**sdhB – Succinate dehydrogenase iron-sulfur subunit in Bordetella pertussis**

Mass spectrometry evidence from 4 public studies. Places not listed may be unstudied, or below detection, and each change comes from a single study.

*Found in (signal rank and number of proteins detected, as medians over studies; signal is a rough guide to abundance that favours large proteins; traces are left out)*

* cultured cells [rank 110 of 1500 (4 studies, 73 to 260)]

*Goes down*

* iron-depleted vs iron-replete medium, wild type [Bordetella pertussis Tohama I cultured in Steiner-Scholte medium]: 2.3-fold (n=4)
* iron-depleted vs iron-replete medium, hfq mutant [Bordetella pertussis Tohama I cultured in Steiner-Scholte medium]: 3.4-fold (n=4)